== Chlorocebus sabaeus CRIP1 LIM zinc-binding domain-containing protein ==

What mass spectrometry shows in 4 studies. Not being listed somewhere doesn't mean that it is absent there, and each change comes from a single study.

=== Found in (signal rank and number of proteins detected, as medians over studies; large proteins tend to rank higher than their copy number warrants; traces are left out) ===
- COS-7 cells	rank 600 of 7900 (1 study)
- Vero E6 cells	rank 1300 of 5100 (2 studies, 990 to 1700)
- Vero E6 cells (Chlorocebus sabaeus with Severe acute respiratory syndrome coronavirus 2)	rank 1400 of 4400 (3 studies, 1000 to 2000)